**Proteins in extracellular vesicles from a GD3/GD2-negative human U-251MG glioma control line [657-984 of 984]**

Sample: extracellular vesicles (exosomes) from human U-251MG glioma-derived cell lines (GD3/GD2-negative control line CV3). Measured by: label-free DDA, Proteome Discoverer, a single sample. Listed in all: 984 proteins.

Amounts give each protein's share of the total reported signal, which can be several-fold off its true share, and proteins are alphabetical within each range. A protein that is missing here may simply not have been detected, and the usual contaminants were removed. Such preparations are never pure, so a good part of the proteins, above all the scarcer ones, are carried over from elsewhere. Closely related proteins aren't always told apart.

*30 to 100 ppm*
ABR (Active breakpoint cluster region-related protein) [Q12979]: known location: cell projection and dendritic spine; ACAT2 (Acetyl-CoA acetyltransferase, cytosolic) [Q9BWD1]: known location: cytoplasm and cytosol; ACTN1 (Alpha-actinin-1) [P12814]: known location: cytoplasm and cytoskeleton; ACTR1A (Alpha-centractin) [P61163]: known location: cytoplasm and cytoskeleton; ADH5 (Alcohol dehydrogenase class-3) [P11766]: known location: cytoplasm; AKAP12 (A-kinase anchor protein 12) [Q02952]: known location: cytoplasm and cell cortex; ALDH9A1 (4-trimethylaminobutyraldehyde dehydrogenase) [P49189]: known location: cytoplasm and cytosol; AMIGO2 (Amphoterin-induced protein 2) [Q86SJ2]: known location: cell membrane and nucleus; ANKFY1 (Rabankyrin-5) [Q9P2R3]: known location: cytoplasm and endosome membrane; ARPC1A (Actin-related protein 2/3 complex subunit 1A) [Q92747]: known location: cytoplasm and cytoskeleton; BLVRB (Flavin reductase (NADPH)) [P30043]: known location: cytoplasm; CAND1 (Cullin-associated NEDD8-dissociated protein 1) [Q86VP6]: known location: cytoplasm and nucleus; CBR1 (Carbonyl reductase [NADPH] 1) [P16152]: known location: cytoplasm; CDC37 (Hsp90 co-chaperone Cdc37) [Q16543]: known location: cytoplasm; COL5A2 (Collagen alpha-2(V) chain) [P05997]: known location: secreted and extracellular space.
COLGALT1 (Procollagen galactosyltransferase 1) [Q8NBJ5]: known location: endoplasmic reticulum; COPB1 (Coatomer subunit beta) [P53618]: known location: cytoplasm and Golgi; COPG1 (Coatomer subunit gamma-1) [Q9Y678]: known location: cytoplasm and Golgi; COTL1 (Coactosin-like protein) [Q14019]: known location: cytoplasm and cytoskeleton; CTTN (Src substrate cortactin) [Q14247]: known location: cytoplasm and cytoskeleton; CUTA (Protein CutA) [O60888]; DHX9 (ATP-dependent RNA helicase A) [Q08211]: known location: nucleus and nucleoplasm; DICER1 (Endoribonuclease Dicer) [Q9UPY3]: known location: cytoplasm and perinuclear region; DNAJB1 (DnaJ homolog subfamily B member 1) [P25685]: known location: cytoplasm and nucleus; EHBP1 (EH domain-binding protein 1) [Q8NDI1]: known location: cytoplasm and membrane; EIF2S1 (Eukaryotic translation initiation factor 2 subunit 1) [P05198]: known location: cytoplasm and stress granule; EIF6 (Eukaryotic translation initiation factor 6) [P56537]: known location: cytoplasm and nucleus; FAM171A1 (Protein FAM171A1) [Q5VUB5]: known location: cell membrane; FAM171A2 (Protein FAM171A2) [A8MVW0]: known location: membrane; FKBP4 (Peptidyl-prolyl cis-trans isomerase FKBP4) [Q02790]: known location: cytoplasm and cytosol.
FPR1 (fMet-Leu-Phe receptor) [P21462]: known location: cell membrane; FYN (Tyrosine-protein kinase Fyn) [P06241]: known location: cytoplasm and nucleus; FZD6 (Frizzled-6) [O60353]: known location: membrane and cell membrane; FZD7 (Frizzled-7) [O75084]: known location: cell membrane and endosome membrane; GCLM (Glutamate--cysteine ligase regulatory subunit) [P48507]; GLRX (Glutaredoxin-1) [P35754]: known location: cytoplasm; GNG2 (Guanine nucleotide-binding protein G(I)/G(S)/G(O) subunit gamma-2) [P59768]: known location: cell membrane; GSTM3 (Glutathione S-transferase Mu 3) [P21266]: known location: cytoplasm; HEG1 (Protein HEG homolog 1) [Q9ULI3]: known location: cell membrane and cell junction; HNRNPK (Heterogeneous nuclear ribonucleoprotein K) [P61978]: known location: cytoplasm and nucleus; HSPA5 (Endoplasmic reticulum chaperone BiP) [P11021]: known location: endoplasmic reticulum and melanosome; HSPH1 (Heat shock protein 105 kDa) [Q92598]: known location: cytoplasm; IMPDH2 (Inosine-5'-monophosphate dehydrogenase 2) [P12268]: known location: cytoplasm and nucleus; ITGB1BP1 (Integrin beta-1-binding protein 1) [O14713]: known location: nucleus and cytoplasm; JAK1 (Tyrosine-protein kinase JAK1) [P23458]: known location: endomembrane system.
LANCL1 (Glutathione S-transferase LANCL1) [O43813]: known location: cytoplasm and cell membrane; LSAMP (Limbic system-associated membrane protein) [Q13449]: known location: cell membrane; LTBP1 (Latent-transforming growth factor beta-binding protein 1) [Q14766]: known location: secreted and extracellular space; MAPRE1 (Microtubule-associated protein RP/EB family member 1) [Q15691]: known location: cytoplasm and cytoskeleton; MATN2 (Matrilin-2) [O00339]: known location: secreted; MRC2 (C-type mannose receptor 2) [Q9UBG0]: known location: membrane; MYO10 (Unconventional myosin-X) [Q9HD67]: known location: cytoplasm and cytosol; MYO1B (Unconventional myosin-Ib) [O43795]; NAGK (N-acetyl-D-glucosamine kinase) [Q9UJ70]; NANS (N-acetylneuraminate-9-phosphate synthase) [Q9NR45]; NECTIN3 (Nectin-3) [Q9NQS3]: known location: cell membrane and postsynaptic cell membrane; OGA (Protein O-GlcNAcase) [O60502]: known location: nucleus and cytoplasm; OLA1 (Obg-like ATPase 1) [Q9NTK5]: known location: cytoplasm and nucleus; OTUB1 (Ubiquitin thioesterase OTUB1) [Q96FW1]: known location: cytoplasm; PFDN6 (Prefoldin subunit 6) [O15212].
PIP5K1A (Phosphatidylinositol 4-phosphate 5-kinase type-1 alpha) [Q99755]: known location: cell membrane and cytoplasm; PKP2 (Plakophilin-2) [Q99959]: known location: nucleus and cell junction; PLEKHO2 (Pleckstrin homology domain-containing family O member 2) [Q8TD55]; PPP2CA (Serine/threonine-protein phosphatase 2A catalytic subunit alpha isoform) [P67775]: known location: cytoplasm and nucleus; PREP (Prolyl endopeptidase) [P48147]: known location: cytoplasm; PRMT1 (Protein arginine N-methyltransferase 1) [Q99873]: known location: nucleus and nucleoplasm; PSMB3 (Proteasome subunit beta type-3) [P49720]: known location: cytoplasm and nucleus; PSMB7 (Proteasome subunit beta type-7) [Q99436]: known location: cytoplasm and nucleus; PSMC3 (26S proteasome regulatory subunit 6A) [P17980]: known location: cytoplasm and nucleus; PSMD1 (26S proteasome non-ATPase regulatory subunit 1) [Q99460]; PSMD7 (26S proteasome non-ATPase regulatory subunit 7) [P51665]; PYGB (Glycogen phosphorylase, brain form) [P11216]; RAB23 (Ras-related protein Rab-23) [Q9ULC3]: known location: cell membrane and cytoplasm; RANBP1 (Ran-specific GTPase-activating protein) [P43487]; RAP2C (Ras-related protein Rap-2c) [Q9Y3L5]: known location: cytoplasm and recycling endosome membrane.
RPSA (Small ribosomal subunit protein uS2) [P08865]: known location: cell membrane and cytoplasm; RSPRY1 (RING finger and SPRY domain-containing protein 1) [Q96DX4]: known location: secreted; RSU1 (Ras suppressor protein 1) [Q15404]; RUVBL2 (RuvB-like 2) [Q9Y230]: known location: nucleus and nucleoplasm; SCAMP2 (Secretory carrier-associated membrane protein 2) [O15127]: known location: Golgi and recycling endosome membrane; SF3B3 (Splicing factor 3B subunit 3) [Q15393]: known location: nucleus; SHMT2 (Serine hydroxymethyltransferase, mitochondrial) [P34897]: known location: mitochondrion and cytoplasm; SLC5A3 (Sodium/myo-inositol cotransporter) [P53794]: known location: apical cell membrane and basolateral cell membrane; SLC7A1 (High affinity cationic amino acid transporter 1) [P30825]: known location: cell membrane; SLC8A1 (Sodium/calcium exchanger 1) [P32418]: known location: cell membrane; SLK (STE20-like serine/threonine-protein kinase) [Q9H2G2]: known location: cytoplasm; SNX9 (Sorting nexin-9) [Q9Y5X1]: known location: cytoplasmic vesicle membrane and cell membrane; STRAP (Serine-threonine kinase receptor-associated protein) [Q9Y3F4]: known location: cytoplasm and nucleus; TAOK1 (Serine/threonine-protein kinase TAO1) [Q7L7X3]: known location: cytoplasm; TGFB2 (Transforming growth factor beta-2 proprotein) [P61812]: known location: secreted and extracellular space.
TPP2 (Tripeptidyl-peptidase 2) [P29144]: known location: cytoplasm and nucleus; TUBB2B (Tubulin beta-2B chain) [Q9BVA1]: known location: cytoplasm and cytoskeleton; TWF1 (Twinfilin-1) [Q12792]: known location: cytoplasm and cytoskeleton; UBE2D3 (Ubiquitin-conjugating enzyme E2 D3) [P61077]: known location: cell membrane and endosome membrane; VPS4B (Vacuolar protein sorting-associated protein 4B) [O75351]: known location: late endosome membrane; XPNPEP1 (Xaa-Pro aminopeptidase 1) [Q9NQW7]: known location: cytoplasm and cytosol.

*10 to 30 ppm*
ABCC3 (ATP-binding cassette sub-family C member 3) [O15438]: known location: basolateral cell membrane and basal cell membrane; ABCE1 (ATP-binding cassette sub-family E member 1) [P61221]: known location: cytoplasm and mitochondrion; ACO1 (Cytoplasmic aconitate hydratase) [P21399]: known location: cytoplasm and cytosol; ACTL6A (Actin-like protein 6A) [O96019]: known location: nucleus; ADGRL2 (Adhesion G protein-coupled receptor L2) [O95490]: known location: postsynaptic cell membrane; AKR1B1 (Aldo-keto reductase family 1 member B1) [P15121]: known location: cytoplasm; AKR1C3 (Aldo-keto reductase family 1 member C3) [P42330]: known location: cytoplasm; AKR7A2 (Aflatoxin B1 aldehyde reductase member 2) [O43488]: known location: mitochondrion and Golgi; AP1B1 (AP-1 complex subunit beta-1) [Q10567]: known location: Golgi and cytoplasmic vesicle; AP2A2 (AP-2 complex subunit alpha-2) [O94973]: known location: cell membrane and membrane.
APRT (Adenine phosphoribosyltransferase) [P07741]: known location: cytoplasm; ARCN1 (Coatomer subunit delta) [P48444]: known location: cytoplasm and Golgi; ARHGEF2 (Rho guanine nucleotide exchange factor 2) [Q92974]: known location: cytoplasm and cytoskeleton; ARL15 (ADP-ribosylation factor-like protein 15) [Q9NXU5]; ASNS (Asparagine synthetase [glutamine-hydrolyzing]) [P08243]; ATP6V1A (V-type proton ATPase catalytic subunit A) [P38606]: known location: cytoplasm and cytosol; ATP6V1B2 (V-type proton ATPase subunit B, brain isoform) [P21281]: known location: apical cell membrane and melanosome; BAG2 (BAG family molecular chaperone regulator 2) [O95816]; BCL2L12 (Bcl-2-like protein 12) [Q9HB09]; BMP1 (Bone morphogenetic protein 1) [P13497]: known location: Golgi and secreted.
BTN3A1 (Butyrophilin subfamily 3 member A1) [O00481]: known location: cell membrane; C12orf57 (Protein C10) [Q99622]: known location: cytoplasm; CACYBP (Calcyclin-binding protein) [Q9HB71]: known location: nucleus and cytoplasm; CAD (Multifunctional protein CAD) [P27708]: known location: cytoplasm and nucleus; CAPZA2 (F-actin-capping protein subunit alpha-2) [P47755]; CAST (Calpastatin) [P20810]; CDC42BPA (Serine/threonine-protein kinase MRCK alpha) [Q5VT25]: known location: cytoplasm and cell projection; CELSR2 (Cadherin EGF LAG seven-pass G-type receptor 2) [Q9HCU4]: known location: cell membrane; CNNM4 (Metal transporter CNNM4) [Q6P4Q7]: known location: cell membrane; COPA (Coatomer subunit alpha) [P53621]: known location: cytoplasm and Golgi.
COPB2 (Coatomer subunit beta') [P35606]: known location: cytoplasm and cytosol; CORO1B (Coronin-1B) [Q9BR76]: known location: cytoplasm and cytoskeleton; CORO1C (Coronin-1C) [Q9ULV4]: known location: cell membrane and cell projection; CPD (Carboxypeptidase D) [O75976]: known location: cell membrane; CPNE2 (Copine-2) [Q96FN4]: known location: cytoplasm and nucleus; CS (Citrate synthase, mitochondrial) [O75390]: known location: mitochondrion; CSE1L (Exportin-2) [P55060]: known location: cytoplasm and nucleus; CTPS1 (CTP synthase 1) [P17812]: known location: cytoplasm and cytosol; DCTN1 (Dynactin subunit 1) [Q14203]: known location: cytoplasm and cytoskeleton; DCUN1D3 (DCN1-like protein 3) [Q8IWE4]: known location: cell membrane and cytoplasm.
DDX39B (Spliceosome RNA helicase DDX39B) [Q13838]: known location: nucleus and cytoplasm; DIP2A (Disco-interacting protein 2 homolog A) [Q14689]: known location: cell membrane and mitochondrion; DNAJA2 (DnaJ homolog subfamily A member 2) [O60884]: known location: membrane; DNAJB11 (DnaJ homolog subfamily B member 11) [Q9UBS4]: known location: endoplasmic reticulum; DNM1 (Dynamin-1) [Q05193]: known location: cell membrane and membrane; EFHD2 (EF-hand domain-containing protein D2) [Q96C19]: known location: membrane raft; EIF2S3 (Eukaryotic translation initiation factor 2 subunit 3) [P41091]: known location: cytoplasm and cytosol; EIF3B (Eukaryotic translation initiation factor 3 subunit B) [P55884]: known location: cytoplasm and stress granule; EIF3CL (Eukaryotic translation initiation factor 3 subunit C-like protein) [B5ME19]: known location: cytoplasm; EIF3F (Eukaryotic translation initiation factor 3 subunit F) [O00303]: known location: cytoplasm.
EIF4G1 (Eukaryotic translation initiation factor 4 gamma 1) [Q04637]: known location: cytoplasm and nucleus; EPB41 (Protein 4.1) [P11171]: known location: cytoplasm and cytoskeleton; FAT4 (Protocadherin Fat 4) [Q6V0I7]: known location: membrane; FHL2 (Four and a half LIM domains protein 2) [Q14192]: known location: cytoplasm and nucleus; FMNL3 (Formin-like protein 3) [Q8IVF7]: known location: cytoplasm and cell membrane; FZD1 (Frizzled-1) [Q9UP38]: known location: cell membrane; GANAB (Neutral alpha-glucosidase AB) [Q14697]: known location: endoplasmic reticulum and Golgi; GART (Trifunctional purine biosynthetic protein adenosine-3) [P22102]; GET3 (ATPase GET3) [O43681]: known location: cytoplasm and endoplasmic reticulum; GLUL (Glutamine synthetase) [P15104]: known location: cytoplasm and cytosol.
GPC6 (Glypican-6) [Q9Y625]: known location: cell membrane and secreted; GPX4 (Phospholipid hydroperoxide glutathione peroxidase GPX4) [P36969]: known location: mitochondrion and cytoplasm; GSR (Glutathione reductase, mitochondrial) [P00390]: known location: mitochondrion and cytoplasm; GYS1 (Glycogen [starch] synthase, muscle) [P13807]; HEBP2 (Heme-binding protein 2) [Q9Y5Z4]: known location: cytoplasm and mitochondrion; HINT3 (Adenosine 5'-monophosphoramidase HINT3) [Q9NQE9]: known location: cytoplasm and nucleus; HNRNPA2B1 (Heterogeneous nuclear ribonucleoproteins A2/B1) [P22626]: known location: nucleus and nucleoplasm; HNRNPD (Heterogeneous nuclear ribonucleoprotein D0) [Q14103]: known location: nucleus and cytoplasm; HNRNPH1 (Heterogeneous nuclear ribonucleoprotein H) [P31943]: known location: nucleus and nucleoplasm; HS3ST3A1 (Heparan sulfate glucosamine 3-O-sulfotransferase 3A1) [Q9Y663]: known location: Golgi.
HSPA9 (Stress-70 protein, mitochondrial) [P38646]: known location: mitochondrion and nucleus; HYOU1 (Hypoxia up-regulated protein 1) [Q9Y4L1]: known location: endoplasmic reticulum; IGF1R (Insulin-like growth factor 1 receptor) [P08069]: known location: cell membrane; IGF2 (Insulin-like growth factor 2) [P01344]: known location: secreted; IL1RAP (Interleukin-1 receptor accessory protein) [Q9NPH3]: known location: cell membrane and secreted; INPP5A (Inositol polyphosphate-5-phosphatase A) [Q14642]: known location: cell membrane and cell projection; KPNA2 (Importin subunit alpha-1) [P52292]: known location: cytoplasm and nucleus; L3HYPDH (Trans-3-hydroxy-L-proline dehydratase) [Q96EM0]; LAMTOR1 (Ragulator complex protein LAMTOR1) [Q6IAA8]: known location: lysosome and late endosome membrane; LAP3 (Cytosol aminopeptidase) [P28838]: known location: cytoplasm.
LARS1 (Leucine--tRNA ligase, cytoplasmic) [Q9P2J5]: known location: cytoplasm; LIMS1 (LIM and senescent cell antigen-like-containing domain protein 1) [P48059]: known location: cell junction and focal adhesion; MAPK3 (Mitogen-activated protein kinase 3) [P27361]: known location: cytoplasm and nucleus; MCTS1 (Malignant T-cell-amplified sequence 1) [Q9ULC4]: known location: cytoplasm; MPP2 (MAGUK p55 subfamily member 2) [Q14168]: known location: cytoplasm and cytoskeleton; MYL12B (Myosin regulatory light chain 12B) [O14950]; NAP1L4 (Nucleosome assembly protein 1-like 4) [Q99733]: known location: nucleus and cytoplasm; NCKAP1 (Nck-associated protein 1) [Q9Y2A7]: known location: cell membrane and cell projection; NSF (Vesicle-fusing ATPase) [P46459]: known location: cytoplasm; NUCB1 (Nucleobindin-1) [Q02818]: known location: Golgi and cytoplasm.
NUDT5 (ADP-sugar pyrophosphatase) [Q9UKK9]: known location: nucleus; OAT (Ornithine aminotransferase, mitochondrial) [P04181]: known location: mitochondrion; P4HB (Protein disulfide-isomerase) [P07237]: known location: endoplasmic reticulum and melanosome; PAFAH1B1 (Platelet-activating factor acetylhydrolase IB subunit beta) [P43034]: known location: cytoplasm and cytoskeleton; PANX1 (Pannexin-1) [Q96RD7]: known location: cell membrane and endoplasmic reticulum; PDCD5 (Programmed cell death protein 5) [O14737]; PFKL (ATP-dependent 6-phosphofructokinase, liver type) [P17858]: known location: cytoplasm; PFKP (ATP-dependent 6-phosphofructokinase, platelet type) [Q01813]: known location: cytoplasm; PGLYRP2 (N-acetylmuramoyl-L-alanine amidase) [Q96PD5]: known location: secreted and membrane; PGM2 (Phosphopentomutase) [Q96G03]: known location: cytoplasm and cytosol.
PICALM (Phosphatidylinositol-binding clathrin assembly protein) [Q13492]: known location: cell membrane and membrane; PITPNA (Phosphatidylinositol transfer protein alpha isoform) [Q00169]: known location: cytoplasm and nucleus; PLCB1 (1-phosphatidylinositol 4,5-bisphosphate phosphodiesterase beta-1) [Q9NQ66]: known location: nucleus and cytoplasm; PLD1 (Phospholipase D1) [Q13393]: known location: cytoplasm and perinuclear region; PPFIBP1 (Liprin-beta-1) [Q86W92]: known location: cytoplasm and cell cortex; PPP1CB (Serine/threonine-protein phosphatase PP1-beta catalytic subunit) [P62140]: known location: cytoplasm and nucleus; PRKAG1 (5'-AMP-activated protein kinase subunit gamma-1) [P54619]; PSMB2 (Proteasome subunit beta type-2) [P49721]: known location: cytoplasm and nucleus; PSMC4 (26S proteasome regulatory subunit 6B) [P43686]: known location: cytoplasm and nucleus; PSMC5 (26S proteasome regulatory subunit 8) [P62195]: known location: cytoplasm and nucleus.
PSMD5 (26S proteasome non-ATPase regulatory subunit 5) [Q16401]; PSME1 (Proteasome activator complex subunit 1) [Q06323]; PYGL (Glycogen phosphorylase, liver form) [P06737]: known location: cytoplasm and cytosol; RARS1 (Arginine--tRNA ligase, cytoplasmic) [P54136]: known location: cytoplasm and cytosol; RASA1 (Ras GTPase-activating protein 1) [P20936]: known location: cytoplasm; RCC2 (Protein RCC2) [Q9P258]: known location: nucleus and nucleolus; RHOB (Rho-related GTP-binding protein RhoB) [P62745]: known location: late endosome membrane and cell membrane; RPL11 (Large ribosomal subunit protein uL5) [P62913]: known location: nucleus and nucleolus; RPL12 (Large ribosomal subunit protein uL11) [P30050]: known location: cytoplasm; RPLP0 (Large ribosomal subunit protein uL10) [P05388]: known location: nucleus and cytoplasm.
RPLP1 (Large ribosomal subunit protein P1) [P05386]; RPS12 (Small ribosomal subunit protein eS12) [P25398]: known location: cytoplasm and nucleus; RPS16 (Small ribosomal subunit protein uS9) [P62249]: known location: cytoplasm and nucleus; RPS4X (Small ribosomal subunit protein eS4, X isoform) [P62701]: known location: cytoplasm and nucleus; RTCB (RNA-splicing ligase RtcB homolog) [Q9Y3I0]: known location: nucleus and cytoplasm; RUVBL1 (RuvB-like 1) [Q9Y265]: known location: nucleus and nucleoplasm; SEPTIN11 (Septin-11) [Q9NVA2]: known location: cytoplasm and cytoskeleton; SEPTIN8 (Septin-8) [Q92599]: known location: cytoplasm and cytoskeleton; SEPTIN9 (Septin-9) [Q9UHD8]: known location: cytoplasm and cytoskeleton; SHMT1 (Serine hydroxymethyltransferase, cytosolic) [P34896]: known location: cytoplasm.
SIRPA (Tyrosine-protein phosphatase non-receptor type substrate 1) [P78324]: known location: membrane; SMAD5 (Mothers against decapentaplegic homolog 5) [Q99717]: known location: cytoplasm and nucleus; SNX17 (Sorting nexin-17) [Q15036]: known location: cytoplasm and early endosome; STK25 (Serine/threonine-protein kinase 25) [O00506]: known location: cytoplasm and Golgi; STUB1 (E3 ubiquitin-protein ligase CHIP) [Q9UNE7]: known location: cytoplasm and nucleus; STX3 (Syntaxin-3) [Q13277]: known location: apical cell membrane and nucleus; SYNCRIP (Heterogeneous nuclear ribonucleoprotein Q) [O60506]: known location: cytoplasm and microsome; SYT1 (Synaptotagmin-1) [P21579]: known location: cytoplasmic vesicle and secretory vesicle membrane; THBS3 (Thrombospondin-3) [P49746]; TMEM106B (Transmembrane protein 106B) [Q9NUM4]: known location: late endosome membrane and lysosome.
TNIK (TRAF2 and NCK-interacting protein kinase) [Q9UKE5]: known location: nucleus and cytoplasm; TOM1L2 (TOM1-like protein 2) [Q6ZVM7]; TRIM28 (Transcription intermediary factor 1-beta) [Q13263]: known location: nucleus; TTLL12 (Tubulin--tyrosine ligase-like protein 12) [Q14166]: known location: cytoplasm and midbody; TYMS (Thymidylate synthase) [P04818]: known location: nucleus and cytoplasm; UBTD1 (Ubiquitin domain-containing protein 1) [Q9HAC8]; USP5 (Ubiquitin carboxyl-terminal hydrolase 5) [P45974]: known location: cytoplasm and stress granule; VANGL1 (Vang-like protein 1) [Q8TAA9]: known location: cell membrane; VARS1 (Valine--tRNA ligase) [P26640]; VPS35 (Vacuolar protein sorting-associated protein 35) [Q96QK1]: known location: cytoplasm and membrane.
XPO1 (Exportin-1) [O14980]: known location: cytoplasm and nucleus; XRCC5 (X-ray repair cross-complementing protein 5) [P13010]: known location: nucleus and nucleolus; YARS1 (Tyrosine--tRNA ligase, cytoplasmic) [P54577]: known location: cytoplasm and nucleus.

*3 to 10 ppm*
ABRACL (Costars family protein ABRACL) [Q9P1F3]; ACTBL2 (Beta-actin-like protein 2) [Q562R1]: known location: cytoplasm and cytoskeleton; BCAT1 (Branched-chain-amino-acid aminotransferase, cytosolic) [P54687]: known location: cytoplasm; CDCA3 (Cell division cycle-associated protein 3) [Q99618]: known location: cytoplasm and cytosol; CIB1 (Calcium and integrin-binding protein 1) [Q99828]: known location: membrane and cell membrane; CLIC5 (Chloride intracellular channel protein 5) [Q9NZA1]: known location: cytoplasm and cytoskeleton; COPS8 (COP9 signalosome complex subunit 8) [Q99627]: known location: cytoplasm and nucleus; DDX17 (Probable ATP-dependent RNA helicase DDX17) [Q92841]: known location: nucleus and nucleolus; DDX5 (Probable ATP-dependent RNA helicase DDX5) [P17844]: known location: nucleus and nucleolus; DDX6 (Probable ATP-dependent RNA helicase DDX6) [P26196]: known location: cytoplasm and p-body; DHX15 (ATP-dependent RNA helicase DHX15) [O43143]: known location: nucleus and nucleolus; DNM1L (Dynamin-1-like protein) [O00429]: known location: cytoplasm and cytosol; DYNC1LI1 (Cytoplasmic dynein 1 light intermediate chain 1) [Q9Y6G9]: known location: cytoplasm and chromosome; EFTUD2 (116 kDa U5 small nuclear ribonucleoprotein component) [Q15029]: known location: nucleus; EIF3A (Eukaryotic translation initiation factor 3 subunit A) [Q14152]: known location: cytoplasm; EIF3I (Eukaryotic translation initiation factor 3 subunit I) [Q13347]: known location: cytoplasm; EIF3K (Eukaryotic translation initiation factor 3 subunit K) [Q9UBQ5]: known location: nucleus and cytoplasm; EIF3L (Eukaryotic translation initiation factor 3 subunit L) [Q9Y262]: known location: cytoplasm; FARSB (Phenylalanine--tRNA ligase beta subunit) [Q9NSD9]: known location: cytoplasm; GMPPA (Mannose-1-phosphate guanylyltransferase regulatory subunit alpha) [Q96IJ6]: known location: cytoplasm; GNA12 (Guanine nucleotide-binding protein subunit alpha-12) [Q03113]: known location: cell membrane and lateral cell membrane; GOLPH3 (Golgi phosphoprotein 3) [Q9H4A6]: known location: Golgi and mitochondrion; HNRNPA1L2 (Heterogeneous nuclear ribonucleoprotein A1-like 2) [Q32P51]: known location: nucleus and cytoplasm; HNRNPA3 (Heterogeneous nuclear ribonucleoprotein A3) [P51991]: known location: nucleus; HNRNPU (Heterogeneous nuclear ribonucleoprotein U) [Q00839]: known location: nucleus and chromosome; HNRNPUL1 (Heterogeneous nuclear ribonucleoprotein U-like protein 1) [Q9BUJ2]: known location: nucleus; HSP90B1 (Endoplasmin) [P14625]: known location: endoplasmic reticulum and sarcoplasmic reticulum lumen; IARS2 (Isoleucine--tRNA ligase, mitochondrial) [Q9NSE4]: known location: mitochondrion.
ICAM1 (Intercellular adhesion molecule 1) [P05362]: known location: membrane; INSR (Insulin receptor) [P06213]: known location: cell membrane and late endosome; KARS1 (Lysine--tRNA ligase) [Q15046]: known location: cytoplasm and cytosol; KHDRBS1 (KH domain-containing, RNA-binding, signal transduction-associated protein 1) [Q07666]: known location: nucleus and cytoplasm; L1CAM (Neural cell adhesion molecule L1) [P32004]: known location: cell membrane and cell projection; MARS1 (Methionine--tRNA ligase, cytoplasmic) [P56192]: known location: cytoplasm and cytosol; MCM2 (DNA replication licensing factor MCM2) [P49736]: known location: nucleus and chromosome; MET (Hepatocyte growth factor receptor) [P08581]: known location: membrane and secreted; NADK2 (NAD kinase 2, mitochondrial) [Q4G0N4]: known location: mitochondrion; P3H1 (Prolyl 3-hydroxylase 1) [Q32P28]: known location: endoplasmic reticulum and secreted; PDGFC (Platelet-derived growth factor C) [Q9NRA1]: known location: cytoplasm and cytosol; PDXK (Pyridoxal kinase) [O00764]: known location: cytoplasm and cytosol; PPP2R2A (Serine/threonine-protein phosphatase 2A 55 kDa regulatory subunit B alpha isoform) [P63151]; PRDX3 (Thioredoxin-dependent peroxide reductase, mitochondrial) [P30048]: known location: mitochondrion and cytoplasm; PSMD12 (26S proteasome non-ATPase regulatory subunit 12) [O00232]; RPLP2 (Large ribosomal subunit protein P2) [P05387]; RPS5 (Small ribosomal subunit protein uS7) [P46782]: known location: cytoplasm and nucleus; SEC24C (Protein transport protein Sec24C) [P53992]: known location: cytoplasmic vesicle and copii-coated vesicle membrane; SEPTIN10 (Septin-10) [Q9P0V9]: known location: cytoplasm and cytoskeleton; SNX6 (Sorting nexin-6) [Q9UNH7]: known location: early endosome and early endosome membrane; SRGAP1 (SLIT-ROBO Rho GTPase-activating protein 1) [Q7Z6B7]; STRN3 (Striatin-3) [Q13033]: known location: cytoplasm and membrane; SUSD2 (Sushi domain-containing protein 2) [Q9UGT4]: known location: cell membrane; TANC1 (Protein TANC1) [Q9C0D5]: known location: postsynaptic density; TAOK3 (Serine/threonine-protein kinase TAO3) [Q9H2K8]: known location: cytoplasm and cell membrane; TNS3 (Tensin-3) [Q68CZ2]: known location: cell junction and focal adhesion; TUBA1C (Tubulin alpha-1C chain) [Q9BQE3]: known location: cytoplasm and cytoskeleton; TUFM (Elongation factor Tu, mitochondrial) [P49411]: known location: mitochondrion.
UBE4A (Ubiquitin conjugation factor E4 A) [Q14139]: known location: cytoplasm; VASP (Vasodilator-stimulated phosphoprotein) [P50552]: known location: cytoplasm and cytoskeleton; XRCC6 (X-ray repair cross-complementing protein 6) [P12956]: known location: nucleus and chromosome.

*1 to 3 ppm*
ACADVL (Very long-chain specific acyl-CoA dehydrogenase, mitochondrial) [P49748]: known location: mitochondrion; ACO2 (Aconitate hydratase, mitochondrial) [Q99798]: known location: mitochondrion; ATP5F1B (ATP synthase F(1) complex subunit beta, mitochondrial) [P06576]: known location: mitochondrion; BUB3 (Mitotic checkpoint protein BUB3) [O43684]: known location: nucleus and chromosome; CDC42BPB (Serine/threonine-protein kinase MRCK beta) [Q9Y5S2]: known location: cytoplasm and cell membrane; DIAPH1 (Protein diaphanous homolog 1) [O60610]: known location: cell membrane and cell projection; FAM20C (Extracellular serine/threonine protein kinase FAM20C) [Q8IXL6]: known location: Golgi and secreted; FLII (Protein flightless-1 homolog) [Q13045]: known location: nucleus and cytoplasm; FN3KRP (Ketosamine-3-kinase) [Q9HA64]; GRWD1 (Glutamate-rich WD repeat-containing protein 1) [Q9BQ67]: known location: nucleus and nucleolus; LAMB2 (Laminin subunit beta-2) [P55268]: known location: secreted and extracellular space; MTPN (Myotrophin) [P58546]: known location: cytoplasm and nucleus; NMT1 (Glycylpeptide N-tetradecanoyltransferase 1) [P30419]: known location: cytoplasm and cytosol; PRPF19 (Pre-mRNA-processing factor 19) [Q9UMS4]: known location: nucleus and nucleoplasm; PTGR1 (Prostaglandin reductase 1) [Q14914]: known location: cytoplasm; RAP2A (Ras-related protein Rap-2a) [P10114]: known location: midbody and cell projection; SNRNP200 (U5 small nuclear ribonucleoprotein 200 kDa helicase) [O75643]: known location: nucleus.

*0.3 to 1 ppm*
DDX1 (ATP-dependent RNA helicase DDX1) [Q92499]: known location: nucleus and cytoplasm; FARSA (Phenylalanine--tRNA ligase alpha subunit) [Q9Y285]: known location: cytoplasm; FBXL18 (F-box/LRR-repeat protein 18) [Q96ME1].